Title: Rbm38 (RNA binding motif protein 38) in Rattus norvegicus

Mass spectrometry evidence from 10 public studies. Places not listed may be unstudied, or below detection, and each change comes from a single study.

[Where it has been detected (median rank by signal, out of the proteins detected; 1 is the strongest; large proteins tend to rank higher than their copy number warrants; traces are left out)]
- primitive heart tube  no. 1100 of 7100 (1 study)
- heart left ventricle  no. 1700 of 3900 (1 study)
- heart  no. 1800 of 4500 (4 studies, 1300 to 4300)
- cardiomyocytes  no. 2200 of 4700 (2 studies, 1000 to 3300)
- heart primordium  no. 3000 of 7200 (1 study)
- thymus  no. 2300 of 3800 (1 study)
- left ventricle  no. 2800 of 5400 (1 study)
- right ventricle  no. 3000 of 5300 (1 study)
- left atrium  no. 3100 of 5600 (1 study)
- right atrium  no. 3600 of 5700 (1 study)